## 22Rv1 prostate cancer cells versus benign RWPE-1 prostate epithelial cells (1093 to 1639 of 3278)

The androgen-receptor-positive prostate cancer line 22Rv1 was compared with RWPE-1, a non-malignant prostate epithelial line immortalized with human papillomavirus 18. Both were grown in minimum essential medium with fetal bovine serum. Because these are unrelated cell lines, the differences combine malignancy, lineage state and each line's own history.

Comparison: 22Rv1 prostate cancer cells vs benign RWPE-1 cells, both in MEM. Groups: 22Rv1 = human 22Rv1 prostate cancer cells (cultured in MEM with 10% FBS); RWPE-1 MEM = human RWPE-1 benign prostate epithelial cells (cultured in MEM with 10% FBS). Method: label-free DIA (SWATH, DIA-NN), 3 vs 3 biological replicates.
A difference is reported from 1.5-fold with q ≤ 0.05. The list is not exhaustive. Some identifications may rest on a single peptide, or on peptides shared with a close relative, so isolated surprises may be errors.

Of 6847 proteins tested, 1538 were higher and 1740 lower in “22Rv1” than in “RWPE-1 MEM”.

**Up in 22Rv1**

| gene name | fold |
| --- | --- |
| CGGBP1 | 2.8× |
| NBEAL2 | 2.8× |
| ACACA | 2.8× |
| PSMC3IP | 2.8× |
| POGK | 2.8× |
| CGN | 2.8× |
| HSD17B7 | 2.8× |
| CYB5A | 2.8× |
| GINS2 | 2.8× |
| KNTC1 | 2.8× |
| ADSS1 | 2.8× |
| SLC19A2 | 2.8× |
| FUCA2 | 2.8× |
| EPCAM | 2.8× |
| SCML2 | 2.8× |
| GPSM1 | 2.8× |
| MDP1 | 2.8× |
| FASN | 2.8× |
| ZKSCAN1 | 2.8× |
| IQGAP3 | 2.8× |
| ZNF326 | 2.8× |
| SLC37A3 | 2.8× |
| PDE4DIP | 2.8× |
| HINT3 | 2.8× |
| PEBP1 | 2.8× |
| GNS | 2.8× |
| NOM1 | 2.8× |
| CBX8 | 2.8× |
| CERS2 | 2.8× |
| TK2 | 2.7× |
| NUDCD3 | 2.7× |
| NPNT | 2.7× |
| PEX2 | 2.7× |
| KIF15 | 2.7× |
| SCRN2 | 2.7× |
| MIF | 2.7× |
| ATXN7L3B | 2.7× |
| PICK1 | 2.7× |
| ZMYM4 | 2.7× |
| LIG3 | 2.7× |
| ABHD10 | 2.7× |
| DDHD2 | 2.7× |
| GALNT1 | 2.7× |
| ZFAND1 | 2.7× |
| MEX3C | 2.7× |
| PDZD11 | 2.7× |
| NCAPD3 | 2.7× |
| CMC1 | 2.7× |
| CHEK2 | 2.7× |
| SELENBP1 | 2.7× |
| ATPAF2 | 2.7× |
| ELP2 | 2.7× |
| SMAD4 | 2.7× |
| TMEM120A | 2.7× |
| GINS1 | 2.7× |
| FIBP | 2.7× |
| RAB13 | 2.7× |
| GGA1 | 2.7× |
| TAMM41 | 2.7× |
| ASAH1 | 2.7× |
| PRUNE1 | 2.7× |
| BCKDK | 2.7× |
| PIK3R2 | 2.7× |
| MON2 | 2.7× |
| SERPINB1 | 2.7× |
| ATP1B1 | 2.7× |
| GMPR | 2.7× |
| HGH1 | 2.6× |
| TMEM238 | 2.6× |
| NENF | 2.6× |
| PFKFB2 | 2.6× |
| GTPBP6 | 2.6× |
| TXNL1 | 2.6× |
| SIN3B | 2.6× |
| TMED3 | 2.6× |
| EGLN1 | 2.6× |
| RAB3D | 2.6× |
| CKS1B | 2.6× |
| MPG | 2.6× |
| DDX28 | 2.6× |
| TEX264 | 2.6× |
| NARS1 | 2.6× |
| ADGRL2 | 2.6× |
| DHRS13 | 2.6× |
| THNSL1 | 2.6× |
| PEX6 | 2.6× |
| TSPYL4 | 2.6× |
| FIGNL1 | 2.6× |
| CPT2 | 2.6× |
| RILPL1 | 2.6× |
| TBCB | 2.6× |
| SPR | 2.6× |
| DYNC1LI1 | 2.6× |
| ACO2 | 2.6× |
| HDHD5 | 2.6× |
| PAFAH1B3 | 2.6× |
| ALCAM | 2.6× |
| XYLB | 2.6× |
| APEH | 2.6× |
| TST | 2.6× |
| SACM1L | 2.6× |
| NME3 | 2.6× |
| RABL2A/RABL2B | 2.6× |
| ARL2 | 2.6× |
| ABCB10 | 2.6× |
| DAPK1 | 2.5× |
| PIGX | 2.5× |
| IVD | 2.5× |
| PEX1 | 2.5× |
| POLE | 2.5× |
| AKT1 | 2.5× |
| ABI2 | 2.5× |
| SMYD3 | 2.5× |
| BCKDHA | 2.5× |
| CMTM4 | 2.5× |
| CLTA | 2.5× |
| PSMG3 | 2.5× |
| CHCHD4 | 2.5× |
| FLOT1 | 2.5× |
| OSGEPL1 | 2.5× |
| NECAP1 | 2.5× |
| ATP6V1A | 2.5× |
| HIRA | 2.5× |
| HIBADH | 2.5× |
| CLPB | 2.5× |
| RAI14 | 2.5× |
| ACAD10 | 2.5× |
| ALDH1L2 | 2.5× |
| RANBP1 | 2.5× |
| CPNE7 | 2.5× |
| TRAPPC11 | 2.5× |
| B4GAT1 | 2.5× |
| SLC7A11 | 2.5× |
| CLMN | 2.5× |
| RAB17 | 2.5× |
| PHYH | 2.5× |
| SYNGR2 | 2.5× |
| PSMG4 | 2.5× |
| NCAPG2 | 2.5× |
| PMVK | 2.5× |
| CTBP1 | 2.5× |
| SMCHD1 | 2.5× |
| CKAP4 | 2.5× |
| TFB2M | 2.5× |
| NUF2 | 2.5× |
| PASK | 2.5× |
| TXNDC16 | 2.5× |
| ECH1 | 2.5× |
| PRKACA | 2.5× |
| UBE2H | 2.5× |
| NUDT1 | 2.4× |
| RRP9 | 2.4× |
| ERMP1 | 2.4× |
| FH | 2.4× |
| RNF2 | 2.4× |
| PSPH | 2.4× |
| DYM | 2.4× |
| RHEB | 2.4× |
| HDDC3 | 2.4× |
| OSBPL8 | 2.4× |
| AP1S1 | 2.4× |
| RPP25L | 2.4× |
| PIR | 2.4× |
| OCRL | 2.4× |
| PLPP6 | 2.4× |
| NIPSNAP2 | 2.4× |
| AMFR | 2.4× |
| AP1G2 | 2.4× |
| CALR | 2.4× |
| SORD | 2.4× |
| EDEM3 | 2.4× |
| SCAP | 2.4× |
| GOLGA3 | 2.4× |
| PHC2 | 2.4× |
| OTULINL | 2.4× |
| KIAA0319L | 2.4× |
| PTPMT1 | 2.4× |
| BLOC1S4 | 2.4× |
| UBE2F | 2.4× |
| TMBIM6 | 2.4× |
| GNAI2 | 2.4× |
| DHRS11 | 2.4× |
| RABL3 | 2.4× |
| ATP6V1B2 | 2.4× |
| ALDH7A1 | 2.4× |
| ECSIT | 2.4× |
| DNAJB6 | 2.4× |
| ANKRD28 | 2.4× |
| TRIP13 | 2.4× |
| SAP30 | 2.3× |
| NFU1 | 2.3× |
| ARHGEF11 | 2.3× |
| GCFC2 | 2.3× |
| IVNS1ABP | 2.3× |
| TADA2A | 2.3× |
| CNOT7 | 2.3× |
| MRPS12 | 2.3× |
| TIMMDC1 | 2.3× |
| PYCR2 | 2.3× |
| KIDINS220 | 2.3× |
| STRN3 | 2.3× |
| AKAP9 | 2.3× |
| TPP2 | 2.3× |
| UBFD1 | 2.3× |
| MTERF3 | 2.3× |
| METTL26 | 2.3× |
| DHFR | 2.3× |
| HSPA5 | 2.3× |
| PRR12 | 2.3× |
| OXSM | 2.3× |
| GUK1 | 2.3× |
| PRDX2 | 2.3× |
| UBE2Q1 | 2.3× |
| BTD | 2.3× |
| TXNDC5 | 2.3× |
| ADI1 | 2.3× |
| RNF14 | 2.3× |
| GTPBP3 | 2.3× |
| MPP1 | 2.3× |
| TMEM161A | 2.3× |
| ARF5 | 2.3× |
| TSEN2 | 2.3× |
| DNAJC30 | 2.3× |
| KIF21A | 2.3× |
| POGZ | 2.3× |
| GDI1 | 2.3× |
| UBA3 | 2.3× |
| ACAD8 | 2.3× |
| SOAT1 | 2.3× |
| NAE1 | 2.3× |
| AGK | 2.3× |
| HACL1 | 2.3× |
| GFPT1 | 2.3× |
| POLE2 | 2.3× |
| TRNT1 | 2.3× |
| HMBS | 2.3× |
| ACOT1 | 2.3× |
| TNPO3 | 2.3× |
| PPAT | 2.3× |
| TAF9B | 2.3× |
| MPP2 | 2.3× |
| SEPTIN11 | 2.3× |
| PPP2R2A | 2.3× |
| DTD1 | 2.3× |
| DCP1A | 2.3× |
| BRMS1 | 2.3× |
| TRIM59 | 2.2× |
| MARS2 | 2.2× |
| NDUFA6 | 2.2× |
| GALNT4 | 2.2× |
| FLYWCH2 | 2.2× |
| PPP4R3B | 2.2× |
| ZWILCH | 2.2× |
| UBA5 | 2.2× |
| GPAT4 | 2.2× |
| COA3 | 2.2× |
| TRMT10A | 2.2× |
| TMX3 | 2.2× |
| CDK5RAP2 | 2.2× |
| CD2AP | 2.2× |
| TKFC | 2.2× |
| KIAA1143 | 2.2× |
| CIB1 | 2.2× |
| PPIF | 2.2× |
| CSRP2 | 2.2× |
| SSBP1 | 2.2× |
| ZFP62 | 2.2× |
| ERP29 | 2.2× |

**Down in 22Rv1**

| gene | fold |
| --- | --- |
| RRAS2 | 3.2× |
| PLEKHG3 | 3.2× |
| FAS | 3.2× |
| YAP1 | 3.2× |
| SEPTIN9 | 3.2× |
| DHCR24 | 3.2× |
| NT5C2 | 3.2× |
| EPN3 | 3.2× |
| SCEL | 3.2× |
| VDAC2 | 3.2× |
| OCIAD2 | 3.2× |
| GDE1 | 3.2× |
| TMEM63A | 3.2× |
| OPA3 | 3.2× |
| SLC35D1 | 3.2× |
| ZYX | 3.2× |
| SPAG1 | 3.1× |
| FAM169A | 3.1× |
| GLRX3 | 3.1× |
| LMNA | 3.1× |
| TFAP2A | 3.1× |
| RALYL | 3.1× |
| ECD | 3.1× |
| SLC25A46 | 3.1× |
| C3 | 3.1× |
| OSBPL5 | 3.1× |
| CCDC86 | 3.1× |
| PSMB8 | 3.1× |
| H2AZ1/H2AZ2 | 3.1× |
| SHTN1 | 3.1× |
| SRFBP1 | 3.1× |
| YWHAB | 3.1× |
| CLTB | 3.1× |
| ZGPAT | 3.1× |
| ZNF207 | 3.1× |
| TNKS1BP1 | 3.1× |
| NDUFAF2 | 3.1× |
| CNN2 | 3.1× |
| SH3GL1 | 3.1× |
| PPFIBP1 | 3.1× |
| SPTBN1 | 3.1× |
| IRF6 | 3× |
| SLC49A4 | 3× |
| LGALS3BP | 3× |
| ITM2B | 3× |
| TEAD3 | 3× |
| CYB5R2 | 3× |
| VAMP8 | 3× |
| CUTC | 3× |
| AKAP13 | 3× |
| SLC6A9 | 3× |
| TPM1 | 3× |
| ACAA2 | 3× |
| PM20D2 | 3× |
| MAP3K20 | 3× |
| LMO7 | 3× |
| RAB32 | 3× |
| PGPEP1 | 3× |
| EZR | 3× |
| SERPINB13 | 2.9× |
| CRYAA | 2.9× |
| GSPT2 | 2.9× |
| CHMP4B | 2.9× |
| GORASP2 | 2.9× |
| TMCO1 | 2.9× |
| SLC25A12 | 2.9× |
| SLC44A2 | 2.9× |
| TRIM16 | 2.9× |
| SNX18 | 2.9× |
| DDX24 | 2.9× |
| PRNP | 2.9× |
| AKR1A1 | 2.9× |
| STX7 | 2.9× |
| TTC1 | 2.9× |
| UNC93B1 | 2.9× |
| TARS1 | 2.9× |
| MAPRE1 | 2.9× |
| INF2 | 2.9× |
| ATAD2 | 2.9× |
| BICD2 | 2.9× |
| BAK1 | 2.9× |
| STK4 | 2.9× |
| GRN | 2.9× |
| CAPN1 | 2.9× |
| DAB2IP | 2.9× |
| SAFB | 2.9× |
| HSPH1 | 2.9× |
| ABCF1 | 2.9× |
| TUT7 | 2.9× |
| RALB | 2.8× |
| PTPN1 | 2.8× |
| MYO1C | 2.8× |
| MPC2 | 2.8× |
| CDK11A | 2.8× |
| NOTCH2 | 2.8× |
| PXN | 2.8× |
| TAP1 | 2.8× |
| TGFBR1 | 2.8× |
| DNAJB1 | 2.8× |
| RNF149 | 2.8× |
| CENPC | 2.8× |
| TRIM26 | 2.8× |
| STK38 | 2.8× |
| LIPA | 2.8× |
| CALM1/CALM2/CALM3 | 2.8× |
| RHOF | 2.8× |
| SMAD3 | 2.8× |
| TOR1AIP2 | 2.8× |
| PLIN3 | 2.8× |
| RSL1D1 | 2.8× |
| MGAT1 | 2.8× |
| CCDC50 | 2.8× |
| RAB34 | 2.8× |
| STAT5A | 2.8× |
| RPL7L1 | 2.8× |
| DDB2 | 2.8× |
| SCAMP2 | 2.8× |
| NUFIP2 | 2.8× |
| KDM8 | 2.8× |
| CD109 | 2.8× |
| PYGL | 2.8× |
| MSRA | 2.8× |
| OTUD4 | 2.8× |
| OSBPL2 | 2.8× |
| KRT8 | 2.7× |
| COX7A2 | 2.7× |
| MTA3 | 2.7× |
| ALG13 | 2.7× |
| VDAC1 | 2.7× |
| ACTR5 | 2.7× |
| NECTIN1 | 2.7× |
| LDLR | 2.7× |
| BCAR1 | 2.7× |
| AGRN | 2.7× |
| EIF6 | 2.7× |
| LIMA1 | 2.7× |
| SH3BP4 | 2.7× |
| SLC9A6 | 2.7× |
| LAMC1 | 2.7× |
| MARCKS | 2.7× |
| CAMK2G | 2.7× |
| SERPINH1 | 2.7× |
| RALY | 2.6× |
| JUND | 2.6× |
| RAB3GAP1 | 2.6× |
| MBD2 | 2.6× |
| NBN | 2.6× |
| ILK | 2.6× |
| POMP | 2.6× |
| USP8 | 2.6× |
| ATP1B3 | 2.6× |
| CCDC6 | 2.6× |
| ARF6 | 2.6× |
| EHD4 | 2.6× |
| GNPDA1 | 2.6× |
| TPD52L2 | 2.6× |
| TXNRD1 | 2.6× |
| SLC12A6 | 2.6× |
| NUCKS1 | 2.6× |
| UTP18 | 2.6× |
| SLC35A2 | 2.6× |
| FBXO38 | 2.6× |
| NFIA | 2.6× |
| SAFB2 | 2.6× |
| PRKD2 | 2.6× |
| AHDC1 | 2.6× |
| ACSL4 | 2.6× |
| TCP11L1 | 2.6× |
| BRD3 | 2.6× |
| NOL8 | 2.6× |
| RHOG | 2.5× |
| EEF2K | 2.5× |
| DNTTIP2 | 2.5× |
| PGM2 | 2.5× |
| DNAJB12 | 2.5× |
| PDCD4 | 2.5× |
| DNAJC11 | 2.5× |
| TMEM59 | 2.5× |
| YBEY | 2.5× |
| REEP5 | 2.5× |
| MMS19 | 2.5× |
| NCK2 | 2.5× |
| UBL3 | 2.5× |
| RBMXL1 | 2.5× |
| PWP2 | 2.5× |
| HNRNPH3 | 2.5× |
| LAPTM4A | 2.5× |
| VCL | 2.5× |
| G6PD | 2.5× |
| ENO3 | 2.5× |
| GAN | 2.5× |
| NAB2 | 2.5× |
| TXN | 2.5× |
| CTSB | 2.5× |
| SHKBP1 | 2.5× |
| ZNF346 | 2.5× |
| IGBP1 | 2.5× |
| SRI | 2.5× |
| DPAGT1 | 2.5× |
| ASDURF | 2.5× |
| CYP4F2 | 2.5× |
| ADAM10 | 2.5× |
| ELOVL7 | 2.5× |
| TANC1 | 2.5× |
| FUNDC1 | 2.5× |
| CDKN1A | 2.5× |
| REXO4 | 2.5× |
| IFIH1 | 2.5× |
| TAF15 | 2.4× |
| EMC7 | 2.4× |
| SPIN1 | 2.4× |
| ACTN4 | 2.4× |
| YTHDC1 | 2.4× |
| FUNDC2 | 2.4× |
| LYPLAL1 | 2.4× |
| PCBD2 | 2.4× |
| DBI | 2.4× |
| PLD3 | 2.4× |
| DNTTIP1 | 2.4× |
| BAZ1B | 2.4× |
| HM13 | 2.4× |
| CES2 | 2.4× |
| GM2A | 2.4× |
| ARHGEF18 | 2.4× |
| BNIP2 | 2.4× |
| PATJ | 2.4× |
| BID | 2.4× |
| KCNAB2 | 2.4× |
| GATAD2A | 2.4× |
| ENO1 | 2.4× |
| C19orf47 | 2.4× |
| ACSL3 | 2.4× |
| AGPAT2 | 2.4× |
| VASP | 2.4× |
| FCF1 | 2.4× |
| BACC1 | 2.4× |
| KYAT3 | 2.4× |
| NUDT15 | 2.4× |
| HIP1R | 2.4× |
| RAB9A | 2.4× |
| ARAP1 | 2.4× |
| STAM2 | 2.4× |
| SH3PXD2B | 2.4× |
| C1GALT1C1 | 2.4× |
| CYB5R4 | 2.4× |
| CEMIP2 | 2.4× |
| RNASEL | 2.4× |
| DNMBP | 2.4× |
| SMDT1 | 2.4× |
| ZMYND11 | 2.4× |
| FGD4 | 2.4× |
| SLC1A5 | 2.4× |
| DAGLB | 2.4× |
| PPIG | 2.4× |
| PSAP | 2.4× |
| DUSP11 | 2.4× |
| KIF13A | 2.4× |
| TOM1L1 | 2.3× |
| MAVS | 2.3× |
| KEAP1 | 2.3× |
| FEM1B | 2.3× |
| SAA1 | 2.3× |
| AGPS | 2.3× |
| ACYP2 | 2.3× |
| FAF2 | 2.3× |
| ACTN1 | 2.3× |
| FPGS | 2.3× |
| NAA40 | 2.3× |
| CSNK1A1 | 2.3× |

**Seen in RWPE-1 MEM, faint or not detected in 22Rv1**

| gene | replicates detected |
| --- | --- |
| ADPRH | 3/3 |
| MUC1 | 3/3 |
| SAMD4A | 3/3 |
| CNNM2 | 3/3 |
| ALKBH3 | 3/3 |
| CST6 | 3/3 |
| CCNT2 | 3/3 |
| NUDT7 | 3/3 |
| SLC39A9 | 3/3 |
| TFCP2L1 | 3/3 |